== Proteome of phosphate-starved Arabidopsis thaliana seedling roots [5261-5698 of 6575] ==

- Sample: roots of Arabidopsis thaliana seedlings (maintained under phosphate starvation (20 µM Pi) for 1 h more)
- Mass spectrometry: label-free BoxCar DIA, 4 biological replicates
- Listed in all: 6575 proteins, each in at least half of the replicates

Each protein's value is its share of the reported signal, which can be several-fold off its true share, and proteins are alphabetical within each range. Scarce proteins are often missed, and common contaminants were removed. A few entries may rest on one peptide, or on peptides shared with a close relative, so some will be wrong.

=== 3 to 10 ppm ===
- AAPT2, Choline/ethanolaminephosphotransferase 2
- ABCG7, ABC transporter G family member 7
- ABCI10, ABC transporter I family member 10
- ACLA-2, ATP-citrate synthase alpha chain protein 2
- AGD12, ADP-ribosylation factor GTPase-activating protein AGD12
- ANNAT7, Annexin D7
- AP1M1, AP-1 complex subunit mu-1
- APK2, Adenylyl-sulfate kinase 2, chloroplastic
- APP2, Aminopeptidase P2
- APT4, Adenine phosphoribosyltransferase 4
- APY1, Apyrase 1
- ASE1, Amidophosphoribosyltransferase 1, chloroplastic
- At1g01630, Putative polyphosphoinositide binding protein
- At1g03010, BTB/POZ domain-containing protein At1g03010
- At1g03140, Pre-mRNA-splicing factor 18
- At1g03400, 1-aminocyclopropane-1-carboxylate oxidase homolog 4
- At1g03680, Thioredoxin M1, chloroplastic
- At1g04680, Probable pectate lyase 1
- At1g08315, (thale cress) hypothetical protein
- At1g08370, mRNA-decapping enzyme-like protein
- At1g10490, RNA cytidine acetyltransferase 1
- At1g15730, At1g15730/F7H2_7
- At1g18700, DNAJ heat shock N-terminal domain-containing protein
- At1g20760, Uncharacterized protein At1g20760
- At1g23850, Uncharacterized protein At1g23850
- At1g26690, Transmembrane emp24 domain-containing protein p24delta9
- At1g27330, (thale cress) hypothetical protein
- At1g28660, GDSL esterase/lipase At1g28660
- At1g29660, GDSL esterase/lipase At1g29660
- At1g29830, Uncharacterized protein
- At1g30130, At1g30130
- At1g30680, Twinkle homolog protein, chloroplastic/mitochondrial
- At1g30880, Uncharacterized protein
- At1g32060, Phosphoribulokinase, chloroplastic
- At1g32220, Uncharacterized protein At1g32220, chloroplastic
- At1g32410, Vacuolar protein sorting-associated protein 55 homolog
- At1g32780, Alcohol dehydrogenase-like 3
- At1g33230, TMPIT-like protein
- At1g35190, Fe2OG dioxygenase domain-containing protein
- At1g35220, FAM91 carboxy-terminus protein
- At1g36730, Probable eukaryotic translation initiation factor 5-1
- At1g43910, AAA-ATPase At1g43910
- At1g47820, (thale cress) hypothetical protein
- At1g48110, Uncharacterized protein At1g48110
- At1g50575, (thale cress) hypothetical protein
- At1g51540, At1g51540
- At1g51730, Ubiquitin-conjugating enzyme family protein
- At1g51790, non-specific serine/threonine protein kinase
- At1g52510, (thale cress) hypothetical protein
- At1g54730, Sugar transporter ERD6-like 5
- At1g54790, GDSL esterase/lipase At1g54790
- At1g56230, Enolase (DUF1399)
- AT1G56310.1
- At1g59950, Aldo/keto reductase
- At1g60990, Putative transferase At1g60990, chloroplastic
- At1g67410, Exostosin family protein
- AT1G67630.1
- AT1G70480.1
- At1g72230, (thale cress) hypothetical protein
- At1g75760, ER lumen protein retaining receptor family protein
- At1g76020, Thioredoxin-like fold domain-containing protein
- At1g77700, Pathogenesis-related thaumatin superfamily protein
- At1g78140, Uncharacterized methyltransferase At1g78140, chloroplastic
- At1g78800, Alpha-1,3/1,6-mannosyltransferase ALG2
- At1g79260, Peroxynitrite isomerase Rv2717c
- At1g79390, (thale cress) hypothetical protein
- At2g01460, P-loop containing nucleoside triphosphate hydrolases superfamily protein
- At2g15860, DUF7798 domain-containing protein
- At2g16460, Uncharacterized protein
- At2g16630, Uncharacterized protein At2g16630
- At2g18245, Alpha/beta-Hydrolases superfamily protein
- At2g20050/At2g20040, Protein phosphatase 2C and cyclic nucleotide-binding/kinase domain-containing protein
- At2g20490, H/ACA ribonucleoprotein complex subunit 3-like protein
- AT2G23670.1
- At2g24290, Expressed protein
- At2g25970, K Homology domain-containing protein
- AT2G26740.1
- At2g31340, Emb1381
- At2g31740, S-adenosyl-L-methionine-dependent methyltransferases superfamily protein
- At2g32000, DNA topoisomerase 3-beta
- At2g32150, Haloacid dehalogenase-like hydrolase (HAD) superfamily protein
- At2g33585, Subtilisin-like protease
- At2g34357, ARM repeat superfamily protein
- At2g34810, Berberine bridge enzyme-like 16
- At2g38610, KH domain-containing protein At2g38610
- At2g39725, (thale cress) hypothetical protein
- At2g40980, At2g40980
- At2g46900, AT2G46900 protein
- At3g02900, Low-density receptor-like protein
- At3g03560, Uncharacterized protein
- AT3G04260.1
- At3g04930, Probable transcription factor At3g04930
- At3g05100, Methyltransferase type 12 domain-containing protein
- At3g05936, Uncharacterized protein
- At3g08910, J domain-containing protein
- At3g13150, Pentatricopeptide repeat-containing protein At3g13150
- At3g13560, Glucan endo-1,3-beta-glucosidase 4
- AT3G14610.1
- At3g15810, Protein LURP-one-related 12
- At3g15890, PTI1-like tyrosine-protein kinase At3g15890
- At3g17770, At3g17770
- At3g21400, Dynein beta chain, ciliary protein
- At3g22220, HAT transposon superfamily
- AT3G23570.1
- At3g24040, Glycosyltransferase
- At3g24190, AT3g24190/MUJ8_17
- At3g24530, AAA-type ATPase family protein / ankyrin repeat family protein
- At3g25805, Transmembrane protein
- At3g29075, Glycine-rich protein
- At3g29680, BAHD acyltransferase At3g29680
- AT3G44870.1
- At3g49000, DNA-directed RNA polymerase III subunit RPC3
- At3g51660, LS1-like protein
- At3g54970, D-aminoacid aminotransferase-like PLP-dependent enzymes superfamily protein
- AT3G57000.1
- At3g57340, J domain-containing protein
- At3g59490, Uncharacterized protein
- At3g60260, (thale cress) hypothetical protein
- At3g61490, Pectin lyase-like superfamily protein
- At3g61520, Pentatricopeptide repeat-containing protein At3g61520, mitochondrial
- At4g00165, Putative lipid-binding protein At4g00165
- At4g00755, F-box protein At4g00755
- At4g03140, Putative alcohol dehydrogenase
- At4g08350, Putative transcription elongation factor SPT5 homolog 1
- AT4G08810.1
- AT4G09630.1, Transmembrane protein (DUF616)
- At4g14615, Uncharacterized protein
- At4g15520, tRNA/rRNA methyltransferase SpoU type domain-containing protein
- At4g17610, tRNA (guanosine(18)-2'-O)-methyltransferase TARBP1
- At4g23730, glucose-6-phosphate 1-epimerase
- At4g24350, Phosphorylase superfamily protein
- At4g25870, At4g25870
- At4g28070, AFG1-like ATPase family protein
- At4g28706, PfkB-like carbohydrate kinase family protein
- At4g28990, (thale cress) hypothetical protein
- At4g29590, S-adenosyl-L-methionine-dependent methyltransferases superfamily protein
- At4g31240, Probable nucleoredoxin 3
- At4g32920, Uncharacterized protein AT4g32920
- At4g33490, Eukaryotic aspartyl protease family protein
- At4g33945, Armadillo repeat-containing protein 6
- At4g34215, Probable carbohydrate esterase At4g34215
- At4g37190, Protein misato homolog 1
- At4g39680, SAP domain-containing protein
- At5g03660, Uncharacterized protein
- At5g05990, AT5g05990/K18J17_19
- At5g07080, HXXXD-type acyl-transferase family protein
- At5g09890, non-specific serine/threonine protein kinase
- At5g11580, Regulator of chromosome condensation (RCC1) family protein
- At5g14240, Uncharacterized protein At5g14240
- At5g14540, AT5G14540 protein
- At5g14710, (thale cress) hypothetical protein
- At5g15750, U3 small nucleolar ribonucleoprotein protein IMP3
- AT5G16660.1
- At5g17530, phosphoglucomutase (alpha-D-glucose-1,6-bisphosphate-dependent)
- AT5G17710.1
- AT5G17910.1
- At5g18460, Neprosin PEP catalytic domain-containing protein
- At5g24165, (thale cress) hypothetical protein
- At5g26110, non-specific serine/threonine protein kinase
- At5g27490, Protein YIP
- At5g30490, (thale cress) hypothetical protein
- At5g38460, Probable dolichyl pyrophosphate Man9GlcNAc2 alpha-1,3-glucosyltransferase
- At5g39840, DExH-box ATP-dependent RNA helicase DExH18, mitochondrial
- At5g40420, Oleosin 21.2 kDa
- At5g40450, Uncharacterized protein At5g40450
- At5g40540, Protein kinase domain-containing protein
- AT5G41120.1
- At5g42720, Beta-1,3-glucanase-like protein
- AT5G48430.1
- At5g50100, Uncharacterized protein At5g50100, chloroplastic
- AT5G50310.1
- At5g50840, Alpha-taxilin-like protein
- At5g50900, Uncharacterized protein At5g50900
- AT5G51350.1
- At5g51880, Fe2OG dioxygenase domain-containing protein
- At5g55110, Stigma-specific STIG1-like protein 2
- At5g55670, (thale cress) hypothetical protein
- At5g56140, KH domain-containing protein At5g56140
- At5g56910, Cystatin/monellin superfamily protein
- At5g59730, Exocyst subunit Exo70 family protein
- At5g61450, P-loop containing nucleoside triphosphate hydrolases superfamily protein
- AT5G63040.1
- At5g65250, Transmembrane protein
- At5g65520, Tetratricopeptide repeat (TPR)-like superfamily protein
- ATG3, Autophagy-related protein 3
- ATG4B, Cysteine protease ATG4b
- atpF, ATP synthase subunit b, chloroplastic
- AVT6C, Amino acid transporter AVT6C
- B'ETA, Serine/threonine protein phosphatase 2A 59 kDa regulatory subunit B' eta isoform
- BAG1, BAG family molecular chaperone regulator 8, chloroplastic
- BCDH BETA1/DIN4, 2-oxoisovalerate dehydrogenase subunit beta 1, mitochondrial
- BCE2, Lipoamide acyltransferase component of branched-chain alpha-keto acid dehydrogenase complex, mitochondrial
- BGAL2, Beta-galactosidase 2
- BGAL3, Beta-galactosidase 3
- BGLU19, Beta-glucosidase 19
- BIO3-BIO1, Bifunctional dethiobiotin synthetase/7,8-diamino-pelargonic acid aminotransferase, mitochondrial
- BRM, ATP-dependent helicase BRM
- CAN2, Staphylococcal-like nuclease CAN2
- CCR4-2, Carbon catabolite repressor protein 4 homolog 2
- CCR4-4, Carbon catabolite repressor protein 4 homolog 4
- CDC5, Cell division cycle 5-like protein
- CIP111, Calmodulin-interacting protein 111
- CLPX1, CLP protease regulatory subunit CLPX1, mitochondrial
- CLS, Cardiolipin synthase (CMP-forming)
- CML12, Calmodulin-like protein 12
- CML43, Probable calcium-binding protein CML43
- CPK5, Calcium-dependent protein kinase 5
- CPK7, Calcium-dependent protein kinase 7
- CPL1, RNA polymerase II C-terminal domain phosphatase-like 1
- CpNIFS3, Probable L-cysteine desulfhydrase, chloroplastic
- CPSF30, 30-kDa cleavage and polyadenylation specificity factor 30
- CRCK3, Calmodulin-binding receptor-like cytoplasmic kinase 3
- CRK2, Cysteine-rich receptor-like protein kinase 2
- CRK26, Cysteine-rich receptor-like protein kinase 26
- CRWN4/BCAT5, Protein CROWDED NUCLEI 4
- CSI3, Protein CELLULOSE SYNTHASE INTERACTIVE 3
- CSN6B, COP9 signalosome complex subunit 6b
- CSP1, Cold shock protein 1
- CSP41A, Chloroplast stem-loop binding protein of 41 kDa a, chloroplastic
- CUL4, Cullin-4
- CUV, Pre-mRNA-splicing factor ATP-dependent RNA helicase DEAH7
- CYCH1-1, Cyclin-H1-1
- CYP28, Peptidyl-prolyl cis-trans isomerase CYP28, chloroplastic
- CYP71A19, Cytochrome P450 71A19
- CYP71B37, Cytochrome P450 71B37
- CYP72A15, Cytochrome P450 72A15
- DBR1, Lariat debranching enzyme
- DGK1, Diacylglycerol kinase 1
- DIM1A, Ribosomal RNA small subunit methyltransferase
- DIR10, Dirigent protein 10
- DLD, D-lactate dehydrogenase [cytochrome], mitochondrial
- DTX31, Protein DETOXIFICATION 31
- EBS, Chromatin remodeling protein EBS
- ECT1, YTH domain-containing protein ECT1
- EIF(ISO)4G2, Eukaryotic translation initiation factor isoform 4G-2
- EIF4B1, Eukaryotic translation initiation factor 4B1
- EMB514, Protein EMBRYO DEFECTIVE 514
- ENODL9, Early nodulin-like protein 9
- ERDJ3B, DnaJ protein ERDJ3B
- ERS1, Ethylene response sensor 1
- ESD4, Ubiquitin-like-specific protease ESD4
- EXPA16, Expansin-A16
- EXPA18, Expansin-A18
- FAR1, Fatty acyl-CoA reductase 1
- FC2, Ferrochelatase-2, chloroplastic
- FDH, 3-ketoacyl-CoA synthase 10
- FH7, Formin-like protein 7
- FIB2, rRNA 2'-O-methyltransferase fibrillarin 2
- FIS1A, Mitochondrial fission 1 protein A
- FKGP, Bifunctional fucokinase/GDP-fucose pyrophosphorylase
- FLXL4, Protein FLX-like 4
- FPGS2, Folylpolyglutamate synthase
- FUC1, Alpha-L-fucosidase 1
- G6PD1, Glucose-6-phosphate 1-dehydrogenase 1, chloroplastic
- GAD4, Glutamate decarboxylase 4
- GAE5, UDP-glucuronate 4-epimerase 5
- GAUT1, Polygalacturonate 4-alpha-galacturonosyltransferase
- GDH3, Glycine cleavage system H protein 3, mitochondrial
- GDPD6, Glycerophosphodiester phosphodiesterase GDPD6
- GDPDL1, Glycerophosphodiester phosphodiesterase GDPDL1
- GGAT2, Glutamate--glyoxylate aminotransferase 2
- GH3.4, Indole-3-acetic acid-amido synthetase GH3.4
- GINS2, DNA replication complex GINS protein PSF2
- GLX2-1, Hydroxyacylglutathione hydrolase 1, mitochondrial
- GOS12, Golgi SNAP receptor complex member 1-2
- GRXC1, Glutaredoxin-C1
- GRXC2, Glutaredoxin-C2
- GRXC5, Glutaredoxin-C5, chloroplastic
- GSA1, Glutamate-1-semialdehyde 2,1-aminomutase 1, chloroplastic
- GSTU17, Glutathione S-transferase U17
- GSTU22, Glutathione S-transferase U22
- GT7, Putative glycosyltransferase 7
- GTS1, WD repeat-containing protein GTS1
- HCF101, Fe-S cluster assembly factor HCF101, chloroplastic
- HCF136, Photosystem II stability/assembly factor HCF136, chloroplastic
- HIPP39, Heavy metal-associated isoprenylated plant protein 39
- HMGB1, High mobility group B protein 1
- HPAT3, Hydroxyproline O-arabinosyltransferase 3
- HPR, Glycerate dehydrogenase HPR, peroxisomal
- HSP22.0, 22.0 kDa heat shock protein
- HTD1, Protein HEAT STRESS TOLERANT DWD 1
- HVA22A, HVA22-like protein a
- IMPA3, Importin subunit alpha-3
- INVA, Alkaline/neutral invertase A, mitochondrial
- INVE, Alkaline/neutral invertase E, chloroplastic
- IPS1, Inositol-3-phosphate synthase isozyme 1
- IQD32, Protein IQ-DOMAIN 32
- IRT2, Fe(2+) transport protein 2
- ISA1, Isoamylase 1, chloroplastic
- ISU1, Iron-sulfur cluster assembly protein 1
- JAL17, Jacalin-related lectin 17
- KCS2/KCS11/KCS20, 3-ketoacyl-CoA synthase 2
- KEA3, K(+) efflux antiporter 3, chloroplastic
- KLCR3, Protein KINESIN LIGHT CHAIN-RELATED 3
- KO, Ent-kaurene oxidase, chloroplastic
- KOC1, Protein KINASE OF THE OUTER CHLOROPLAST MEMBRANE 1
- KU80, ATP-dependent DNA helicase 2 subunit KU80
- LACS1, Long chain acyl-CoA synthetase 1
- LAF3, Protein LONG AFTER FAR-RED 3
- LCAT3, Phospholipase A(1) LCAT3
- LHCB3, Chlorophyll a-b binding protein 3, chloroplastic
- LIP2, Octanoyltransferase LIP2, mitochondrial
- LON2, Lon protease homolog 2, peroxisomal
- LPP3, Putative lipid phosphate phosphatase 3, chloroplastic
- LSH6, Protein LIGHT-DEPENDENT SHORT HYPOCOTYLS 6
- LTPG17, Non-specific lipid transfer protein GPI-anchored 17
- MEB2, Membrane protein of ER body 2
- MED18, Mediator of RNA polymerase II transcription subunit 18
- MES10, Methylesterase 10
- MFL1, Protein MITOFERRINLIKE 1, chloroplastic
- MIND1, Septum site-determining protein minD homolog, chloroplastic
- MMS19, MMS19 nucleotide excision repair protein homolog
- MPK15, Mitogen-activated protein kinase 15
- MPK17, Mitogen-activated protein kinase 17
- MTB, N6-adenosine-methyltransferase non-catalytic subunit MTB
- MTN2, 5'-methylthioadenosine/S-adenosylhomocysteine nucleosidase
- MTPC1, Metal tolerance protein C1
- MTR4, DExH-box ATP-dependent RNA helicase DExH9
- NAA20, N-terminal acetyltransferase B complex catalytic subunit NAA20
- NAA25, N-terminal acetyltransferase B complex auxiliary subunit NAA25
- NCER2, Neutral ceramidase 2
- NDX1, Protein NEOXANTHIN-DEFICIENT 1
- NOP2B, 26S rRNA (cytosine-C(5))-methyltransferase NOP2B
- NPC1, Non-specific phospholipase C1
- NPF2.5, Protein NRT1/ PTR FAMILY 2.5
- NRPA1, DNA-directed RNA polymerase I subunit 1
- NSL1, MACPF domain-containing protein NSL1
- NUDT2, Nudix hydrolase 2
- NUP96, Nuclear pore complex protein NUP96
- OBE3, Protein OBERON 3
- OEP37, Outer envelope pore protein 37, chloroplastic
- OSCA1.4, Hyperosmolality-gated Ca2+ permeable channel 1.4
- OTU5, OVARIAN TUMOR DOMAIN-containing deubiquitinating enzyme 5
- PAE8, Pectin acetylesterase 8
- PANK1, Pantothenate kinase 1
- PAP14, Probable inactive purple acid phosphatase 14
- PAP8, Probable plastid-lipid-associated protein 8, chloroplastic
- PBS1, Serine/threonine-protein kinase PBS1
- PCO1, Plant cysteine oxidase 1
- PDL2, Pterin-4-alpha-carbinolamine dehydratase 2, mitochondrial
- PEP, RNA-binding KH domain-containing protein PEPPER
- PER20, Peroxidase 20
- PER42, Peroxidase 42
- PES2, Phytyl ester synthase 2, chloroplastic
- PETs, Polyprotein of EF-Ts, chloroplastic
- PGRL1A, PGR5-like protein 1A, chloroplastic
- PH1, Pleckstrin homology domain-containing protein 1
- PHO1;H3/PHO1-H7/PHO1-H5/…, Phosphate transporter PHO1 homolog 3
- PIR, Protein PIR
- PKL, CHD3-type chromatin-remodeling factor PICKLE
- PLDALPHA4, Phospholipase D alpha 4
- PLT4, Probable polyol transporter 4
- PME12, Probable pectinesterase/pectinesterase inhibitor 12
- PME19/PME30, Probable pectinesterase/pectinesterase inhibitor 19
- PME33, Probable pectinesterase/pectinesterase inhibitor 33
- PNG1, Peptide-N(4)-(N-acetyl-beta-glucosaminyl)asparagine amidase
- PNP1, Polyribonucleotide nucleotidyltransferase 1, chloroplastic
- POQ, Protein PAL OF QUIRKY
- POT7, Potassium transporter 7
- PP16-2, 16 kDa phloem protein 2
- PP2C68, Probable protein phosphatase 2C 68
- PPH, Pheophytinase, chloroplastic
- PRP31, U4/U6 small nuclear ribonucleoprotein Prp31 homolog
- PSAE1, Photosystem I reaction center subunit IV A, chloroplastic
- PSKR1, Phytosulfokine receptor 1
- PTAC7, Protein PLASTID TRANSCRIPTIONALLY ACTIVE 7
- PTI11, PTI1-like tyrosine-protein kinase 1
- PTST, Protein PTST, chloroplastic
- PUP18, Probable purine permease 18
- PUR3, Phosphoribosylglycinamide formyltransferase, chloroplastic
- PUX5, Plant UBX domain-containing protein 5
- PVA21, Vesicle-associated protein 2-1
- PVA41, Vesicle-associated protein 4-1
- RABH1C, Ras-related protein RABH1c
- RALF1, Protein RALF-like 1
- RBL19, Rhomboid-like protein 19
- RBL4, RHOMBOID-like protein 4
- RBP47B, Polyadenylate-binding protein RBP47B
- RBR1, Retinoblastoma-related protein 1
- REIL1, Cytoplasmic 60S subunit biogenesis factor REI1 homolog 1
- RGLG4, E3 ubiquitin-protein ligase RGLG4
- RGLG5, E3 ubiquitin-protein ligase RGLG5
- RP1, Pyruvate, phosphate dikinase regulatory protein 1, chloroplastic
- rpl16, Large ribosomal subunit protein uL16c
- RPL2-C, Large ribosomal subunit protein uL2my, C-terminal part
- rpoA, DNA-directed RNA polymerase subunit alpha
- rpoB, DNA-directed RNA polymerase subunit beta
- rps5, Small ribosomal subunit protein uS5c
- RRP44A, Exosome complex exonuclease RRP44 homolog A
- RRP6L2, Protein RRP6-like 2
- RS2Z33, Serine/arginine-rich splicing factor RS2Z33
- SBE2.1, 1,4-alpha-glucan-branching enzyme 2-1, chloroplastic/amyloplastic
- SBT2.2, Subtilisin-like protease SBT2.2
- SCD2, Coiled-coil domain-containing protein SCD2
- SCPL24, Serine carboxypeptidase 24
- SCPL27, Serine carboxypeptidase-like 27
- SDP1, Triacylglycerol lipase SDP1
- SEC23G, Protein transport protein SEC23 G
- SECA1, Protein translocase subunit SECA1, chloroplastic
- SK2, Shikimate kinase 2, chloroplastic
- SNL2, Paired amphipathic helix protein Sin3-like 2
- SQE1, Squalene epoxidase 1
- SRF6, Protein STRUBBELIG-RECEPTOR FAMILY 6
- SRK2J, Serine/threonine-protein kinase SRK2J
- STR15, Rhodanese-like domain-containing protein 15, chloroplastic
- SUN2, SUN domain-containing protein 2
- TBL40, Protein trichome birefringence-like 40
- TIC100, Protein TIC 100
- TIC20-V, Protein TIC 20-v, chloroplastic
- TIF3B1, Eukaryotic translation initiation factor 3 subunit B
- TIM10, Mitochondrial import inner membrane translocase subunit TIM10
- TMK3, Receptor-like kinase TMK3
- TOC33, Translocase of chloroplast 33, chloroplastic
- TOPP9, Serine/threonine-protein phosphatase PP1 isozyme 9
- TRE1, Trehalase
- UBA2A, UBP1-associated protein 2A
- UBP4/UBP3, Ubiquitin carboxyl-terminal hydrolase 4
- UGLYAH, (S)-ureidoglycine aminohydrolase
- UGT73C5, UDP-glycosyltransferase 73C5
- UGT86A2, UDP-glycosyltransferase 86A2
- UPF3, Regulator of nonsense transcripts UPF3
- UXS1, UDP-glucuronic acid decarboxylase 1
- VAMP713, Vesicle-associated membrane protein 713
- VCR, Varicose-related protein
- VIPP1, Membrane-associated protein VIPP1, chloroplastic
- VIR, Protein virilizer homolog
- WAV2, Alpha/beta hydrolase domain-containing protein WAV2
- WDL5, Protein WVD2-like 5
- WDR26, WD repeat-containing protein 26 homolog
- WEB1, Protein WEAK CHLOROPLAST MOVEMENT UNDER BLUE LIGHT 1
- WLIM2B, LIM domain-containing protein WLIM2b
- WLIN2A, LIM domain-containing protein WLIM2a
- WSD7/WSD8, Wax ester synthase/diacylglycerol acyltransferase 7
- XERO2, Dehydrin Xero 2
- XK1, D-ribulose kinase
- XTH5, Probable xyloglucan endotransglucosylase/hydrolase protein 5
- XYLT, Beta-1,2-xylosyltransferase
- ZFWD2, Zinc finger CCCH domain-containing protein 63